ZDHHC20 hole-mutant versus wild-type probe labelling in human HEK293T cells

ZDHHC20 is a Golgi and plasma-membrane palmitoyl transferase. HEK293T cells transiently overexpressing wild-type ZDHHC20 or the engineered Y181G 'hole' mutant were labelled with an alkyne-tagged 18-carbon fatty acid probe carrying a bulky 'bump' matched to the mutant. Probe-tagged proteins were clicked to biotin, enriched and quantified by label-free mass spectrometry. Enrichment with the mutant marks candidate ZDHHC20 substrates.

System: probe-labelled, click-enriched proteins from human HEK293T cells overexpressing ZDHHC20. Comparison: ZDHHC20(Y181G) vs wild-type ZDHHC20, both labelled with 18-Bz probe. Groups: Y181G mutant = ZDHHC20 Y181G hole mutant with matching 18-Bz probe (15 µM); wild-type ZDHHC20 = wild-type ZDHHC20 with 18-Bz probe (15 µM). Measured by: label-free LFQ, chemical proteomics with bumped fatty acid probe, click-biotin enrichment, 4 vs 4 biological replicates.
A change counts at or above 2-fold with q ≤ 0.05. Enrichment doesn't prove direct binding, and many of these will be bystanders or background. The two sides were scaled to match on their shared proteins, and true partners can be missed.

Of 1825 proteins compared, 140 were enriched.

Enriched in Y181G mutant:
TMX2 (Thioredoxin-related transmembrane protein 2) [Q9Y320]: 26-fold; SLC35B2 (Adenosine 3'-phospho 5'-phosphosulfate transporter 1) [Q8TB61]: 19-fold; PTRH2 (Peptidyl-tRNA hydrolase 2, mitochondrial) [Q9Y3E5]: 17-fold; TMEM97 (Sigma intracellular receptor 2) [Q5BJF2]: 17-fold; PLP2 (Proteolipid protein 2) [Q04941]: 14-fold; ARL6IP6 (ADP-ribosylation factor-like protein 6-interacting protein 6) [Q8N6S5]: 14-fold; GPX8 (Probable glutathione peroxidase 8) [Q8TED1]: 12-fold; XXYLT1 (Xyloside xylosyltransferase 1) [Q8NBI6]: 9.7-fold; PTPN1 (Tyrosine-protein phosphatase non-receptor type 1) [P18031]: 9-fold; BCAP31 (B-cell receptor-associated protein 31) [P51572]: 8.1-fold; COMT (Catechol O-methyltransferase) [P21964]: 8.1-fold; CKAP4 (Cytoskeleton-associated protein 4) [Q07065]: 8-fold; SCAMP2 (Secretory carrier-associated membrane protein 2) [O15127]: 7.8-fold; CDKAL1 (Threonylcarbamoyladenosine tRNA methylthiotransferase) [Q5VV42]: 7.4-fold; ERMP1 (Endoplasmic reticulum metallopeptidase 1) [Q7Z2K6]: 6.6-fold; SQLE (Squalene monooxygenase) [Q14534]: 6.2-fold; GALNT1 (Polypeptide N-acetylgalactosaminyltransferase 1) [Q10472]: 5.4-fold; DERL1 (Derlin-1) [Q9BUN8]: 5.4-fold; CYB5B (Cytochrome b5 type B) [O43169]: 5.3-fold.
FLOT2 (Flotillin-2) [Q14254]: 5.2-fold; PI4K2A (Phosphatidylinositol 4-kinase type 2-alpha) [Q9BTU6]: 5.2-fold; ALG1 (Chitobiosyldiphosphodolichol beta-mannosyltransferase) [Q9BT22]: 4.6-fold; HSDL1 (Inactive hydroxysteroid dehydrogenase-like protein 1) [Q3SXM5]: 4.6-fold; ZDHHC13 (Palmitoyltransferase ZDHHC13) [Q8IUH4]: 4.5-fold; ESYT2 (Extended synaptotagmin-2) [A0FGR8]: 4.4-fold; ICAM5 (Intercellular adhesion molecule 5) [Q9UMF0]: 4.3-fold; MYADM (Myeloid-associated differentiation marker) [Q96S97]: 4.3-fold; ZDHHC20 (Palmitoyltransferase ZDHHC20) [Q5W0Z9]: 4.1-fold; CNNM3 (Metal transporter CNNM3) [Q8NE01]: 4-fold; TMED10 (Transmembrane emp24 domain-containing protein 10) [P49755]: 3.9-fold; SCAMP1 (Secretory carrier-associated membrane protein 1) [O15126]: 3.9-fold; ERGIC3 (Endoplasmic reticulum-Golgi intermediate compartment protein 3) [Q9Y282]: 3.8-fold; TSPAN6 (Tetraspanin-6) [O43657]: 3.8-fold; CERS2 (Ceramide synthase 2) [Q96G23]: 3.8-fold; EI24 (Etoposide-induced protein 2.4 homolog) [O14681]: 3.6-fold; PRAF2 (PRA1 family protein 2) [O60831]: 3.6-fold; SURF4 (Surfeit locus protein 4) [O15260]: 3.6-fold; RDH11 (Retinol dehydrogenase 11) [Q8TC12]: 3.6-fold.
JAGN1 (Protein jagunal homolog 1) [Q8N5M9]: 3.4-fold; SLC7A2 (Cationic amino acid transporter 2) [P52569]: 3.3-fold; ATP2A2 (Sarcoplasmic/endoplasmic reticulum calcium ATPase 2) [P16615]: 3.3-fold; POM121 (Nuclear envelope pore membrane protein POM 121) [Q96HA1]: 3.2-fold; SFT2D2 (Vesicle transport protein SFT2B) [O95562]: 3.2-fold; MSMO1 (Methylsterol monooxygenase 1) [Q15800]: 3.1-fold; SLC16A1 (Monocarboxylate transporter 1) [P53985]: 3.1-fold; GPR180 (Integral membrane protein GPR180) [Q86V85]: 3.1-fold; CD63 (CD63 antigen) [P08962]: 3-fold; SRSF3 (Serine/arginine-rich splicing factor 3) [P84103]: 3-fold; SEC22B (Vesicle-trafficking protein SEC22b) [O75396]: 3-fold; RHBDD2 (Rhomboid domain-containing protein 2) [Q6NTF9]: 3-fold; SLC7A1 (High affinity cationic amino acid transporter 1) [P30825]: 2.9-fold; CLPTM1L (Lipid scramblase CLPTM1L) [Q96KA5]: 2.9-fold; RPL37A (Large ribosomal subunit protein eL43) [P61513]: 2.9-fold; SLC1A5 (Neutral amino acid transporter B(0)) [Q15758]: 2.9-fold; ALG10B/ALG10 (Dol-P-Glc:Glc(2)Man(9)GlcNAc(2)-PP-Dol alpha-1,2-glucosyltransferase) [Q5I7T1]: 2.8-fold; SLC29A1 (Equilibrative nucleoside transporter 1) [Q99808]: 2.8-fold; RPL27 (Large ribosomal subunit protein eL27) [P61353]: 2.7-fold.
HMOX2 (Heme oxygenase 2) [P30519]: 2.7-fold; TMEM33 (Transmembrane protein 33) [P57088]: 2.7-fold; ATG9A (Autophagy-related protein 9A) [Q7Z3C6]: 2.7-fold; AUP1 (Lipid droplet-regulating VLDL assembly factor AUP1) [Q9Y679]: 2.7-fold; DHCR24 (Delta(24)-sterol reductase) [Q15392]: 2.7-fold; ALG6 (Dolichyl pyrophosphate Man9GlcNAc2 alpha-1,3-glucosyltransferase) [Q9Y672]: 2.6-fold; RPF2 (Ribosome production factor 2 homolog) [Q9H7B2]: 2.6-fold; SLC38A1 (Sodium-coupled neutral amino acid symporter 1) [Q9H2H9]: 2.5-fold; SEC61A1 (Protein transport protein Sec61 subunit alpha isoform 1) [P61619]: 2.5-fold; LMAN2 (Vesicular integral-membrane protein VIP36) [Q12907]: 2.5-fold; YIPF5 (Protein YIPF5) [Q969M3]: 2.5-fold; GOLGA7 (Golgin subfamily A member 7) [Q7Z5G4]: 2.4-fold; SCAMP3 (Secretory carrier-associated membrane protein 3) [O14828]: 2.4-fold; SLC38A2 (Sodium-coupled neutral amino acid symporter 2) [Q96QD8]: 2.4-fold; NDUFA4 (Cytochrome c oxidase subunit NDUFA4) [O00483]: 2.4-fold; CD151 (CD151 antigen) [P48509]: 2.4-fold; ATP5MK (ATP synthase F(0) complex subunit k, mitochondrial) [Q96IX5]: 2.4-fold; HM13 (Signal peptide peptidase) [Q8TCT9]: 2.3-fold; TMX1 (Thioredoxin-related transmembrane protein 1) [Q9H3N1]: 2.3-fold.
ZDHHC17 (Palmitoyltransferase ZDHHC17) [Q8IUH5]: 2.3-fold; TAPT1 (Transmembrane anterior posterior transformation protein 1 homolog) [Q6NXT6]: 2.2-fold; STT3A (Dolichyl-diphosphooligosaccharide--protein glycosyltransferase subunit STT3A) [P46977]: 2.2-fold; KIDINS220 (Kinase D-interacting substrate of 220 kDa) [Q9ULH0]: 2.2-fold; REEP5 (Receptor expression-enhancing protein 5) [Q00765]: 2.2-fold; FDFT1 (Squalene synthase) [P37268]: 2.1-fold; B4GALT7 (Beta-1,4-galactosyltransferase 7) [Q9UBV7]: 2.1-fold; SLC7A5 (Large neutral amino acids transporter small subunit 1) [Q01650]: 2.1-fold; DAD1 (Dolichyl-diphosphooligosaccharide--protein glycosyltransferase subunit DAD1) [P61803]: 2.1-fold; PLSCR1 (Phospholipid scramblase 1) [O15162]: 2.1-fold; PTK7 (Inactive tyrosine-protein kinase 7) [Q13308]: 2-fold.

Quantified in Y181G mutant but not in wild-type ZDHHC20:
TOMM20 (Mitochondrial import receptor subunit TOM20 homolog) [Q15388]: 4/4 replicates; TMED1 (Transmembrane emp24 domain-containing protein 1) [Q13445]: 4/4 replicates; TMEM201 (Transmembrane protein 201) [Q5SNT2]: 4/4 replicates; TMEM43 (Transmembrane protein 43) [Q9BTV4]: 4/4 replicates; ERGIC1 (Endoplasmic reticulum-Golgi intermediate compartment protein 1) [Q969X5]: 4/4 replicates; STIM1 (Stromal interaction molecule 1) [Q13586]: 4/4 replicates; TMEM18 (Transmembrane protein 18) [Q96B42]: 4/4 replicates; CTDNEP1 (CTD nuclear envelope phosphatase 1) [O95476]: 4/4 replicates; DHRS7B (Dehydrogenase/reductase SDR family member 7B) [Q6IAN0]: 4/4 replicates; DNAJC25 (DnaJ homolog subfamily C member 25) [Q9H1X3]: 4/4 replicates; RER1 (Protein RER1) [O15258]: 4/4 replicates; CERS6 (Ceramide synthase 6) [Q6ZMG9]: 4/4 replicates; IFITM1/IFITM2/IFITM3 (Interferon-induced transmembrane protein 1) [P13164]: 4/4 replicates; PSEN1 (Presenilin-1) [P49768]: 4/4 replicates; TSPAN14 (Tetraspanin-14) [Q8NG11]: 4/4 replicates; SLC27A2 (Long-chain fatty acid transport protein 2) [O14975]: 4/4 replicates; TMT1B (Thiol S-methyltransferase TMT1B) [Q6UX53]: 4/4 replicates; SFT2D3 (Vesicle transport protein SFT2C) [Q587I9]: 4/4 replicates; RHBDD1 (Rhomboid-related protein 4) [Q8TEB9]: 4/4 replicates; SLC6A15 (Sodium-dependent neutral amino acid transporter B(0)AT2) [Q9H2J7]: 4/4 replicates.
TMEM167A (Protein kish-A) [Q8TBQ9]: 4/4 replicates; STX7 (Syntaxin-7) [O15400]: 4/4 replicates; MFSD10 (Major facilitator superfamily domain-containing protein 10) [Q14728]: 4/4 replicates; SPCS1 (Signal peptidase complex subunit 1) [Q9Y6A9]: 4/4 replicates; SLC19A1 (Reduced folate transporter) [P41440]: 4/4 replicates; DAGLB (Diacylglycerol lipase-beta) [Q8NCG7]: 4/4 replicates; SLC44A1 (Choline transporter-like protein 1) [Q8WWI5]: 4/4 replicates; M6PR (Cation-dependent mannose-6-phosphate receptor) [P20645]: 4/4 replicates; THEM6 (Protein THEM6) [Q8WUY1]: 4/4 replicates; PIP4P1 (Type 1 phosphatidylinositol 4,5-bisphosphate 4-phosphatase) [Q86T03]: 4/4 replicates; TMEM161A (Transmembrane protein 161A) [Q9NX61]: 4/4 replicates; UBAC2 (Ubiquitin-associated domain-containing protein 2) [Q8NBM4]: 4/4 replicates; B4GALT1 (Beta-1,4-galactosyltransferase 1) [P15291]: 4/4 replicates; UST (Uronyl 2-sulfotransferase) [Q9Y2C2]: 4/4 replicates; GPR89B/GPR89A (Golgi pH regulator B) [P0CG08]: 4/4 replicates; PLSCR3 (Phospholipid scramblase 3) [Q9NRY6]: 4/4 replicates; TLCD1 (TLC domain-containing protein 1) [Q96CP7]: 4/4 replicates; UQCR10 (Cytochrome b-c1 complex subunit 9) [Q9UDW1]: 4/4 replicates; PI4K2B (Phosphatidylinositol 4-kinase type 2-beta) [Q8TCG2]: 4/4 replicates; RHBDD3 (Rhomboid domain-containing protein 3) [Q9Y3P4]: 4/4 replicates.
GPM6B (Glycoprotein M6B) [B7Z613]: 4/4 replicates; CMTM6 (CKLF-like MARVEL transmembrane domain-containing protein 6) [Q9NX76]: 4/4 replicates; NCEH1 (Neutral cholesterol ester hydrolase 1) [Q6PIU2]: 4/4 replicates; SPPL2B (Signal peptide peptidase-like 2B) [Q8TCT7]: 4/4 replicates; FLVCR1 (Choline/ethanolamine transporter FLVCR1) [Q9Y5Y0]: 4/4 replicates; STX10 (Syntaxin-10) [O60499]: 4/4 replicates; SERINC3 (Serine incorporator 3) [Q13530]: 4/4 replicates; TM2D2 (TM2 domain-containing protein 2) [Q9BX73]: 4/4 replicates; SLC2A1 (Solute carrier family 2, facilitated glucose transporter member 1) [P11166]: 4/4 replicates; PIGM (GPI alpha-1,4-mannosyltransferase I, catalytic subunit) [Q9H3S5]: 4/4 replicates; ABCC4 (ATP-binding cassette sub-family C member 4) [O15439]: 4/4 replicates; POLDIP3 (Polymerase delta-interacting protein 3) [Q9BY77]: 4/4 replicates; RPL7L1 (Ribosomal protein uL30-like) [Q6DKI1]: 4/4 replicates.

The enriched proteins are mostly ER, Golgi and plasma-membrane proteins, including TMX2, SLC35B2, GPX8, CKAP4, FLOT2, PI4K2A and PTPN1. Another S-acyltransferase, ZDHHC13, is also enriched, along with ZDHHC20 itself, which is loaded with the probe during catalysis. IFITM proteins, established ZDHHC20 substrates, were detected only with the mutant.